# Polar plasma metabolites two days after enrollment versus enrollment in adults with ARDS

Plasma was sampled from adults with moderate to severe ARDS at enrollment in a trial of early neuromuscular blockade, and again two days later. Patients were randomized to a 48-hour infusion of the neuromuscular blocker cisatracurium or to usual care with lighter sedation, so about half had received the drug by the second sample. Polar metabolites were measured by untargeted reverse-phase UPLC-MS/MS in positive ion mode.

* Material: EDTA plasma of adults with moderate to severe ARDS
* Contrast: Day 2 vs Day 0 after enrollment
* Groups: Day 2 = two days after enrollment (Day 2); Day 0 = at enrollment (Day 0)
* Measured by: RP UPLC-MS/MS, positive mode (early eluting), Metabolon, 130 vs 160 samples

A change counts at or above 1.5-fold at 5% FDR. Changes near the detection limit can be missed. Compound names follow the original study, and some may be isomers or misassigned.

Of 100 compounds tested, 1 was higher and 3 lower in “Day 2” than in “Day 0”.

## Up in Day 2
Name,Factor,Same direction in
S-Carboxyethylcysteine,3.9-fold,94/130

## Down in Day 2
Name,Factor,Same direction in
gamma-Glutamylglutamine,1.7-fold,106/130
CAR 4:0;OH,1.6-fold,95/130
N-Methylproline,1.5-fold,94/130

S-Carboxyethylcysteine, which showed the largest rise, forms when cysteine reacts with acrylate. Cisatracurium releases an acrylate as it breaks down, so this rise may reflect the trial drug rather than the course of the illness. Day 2 samples exist only for patients still sampled at that point, so the two groups do not contain exactly the same people.